**Sus scrofa PIGN (GPI ethanolamine phosphate transferase 1)**

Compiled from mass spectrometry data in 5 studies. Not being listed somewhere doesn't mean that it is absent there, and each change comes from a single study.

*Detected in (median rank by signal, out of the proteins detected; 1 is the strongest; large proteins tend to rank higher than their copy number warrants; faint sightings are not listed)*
  anterior pituitary cells [no. 2500 of 6400 (1 study)]
  peripheral blood mononuclear cells [no. 1900 of 2800 (1 study)]
  pituitary gland [no. 3600 of 6400 (1 study)]
  pancreatic ductal organoids [no. 4100 of 8300 (1 study)]

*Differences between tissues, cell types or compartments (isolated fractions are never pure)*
  jejunum vs proximal colon [gastrointestinal mucus of adult pig]: 1.6× lower (n=3)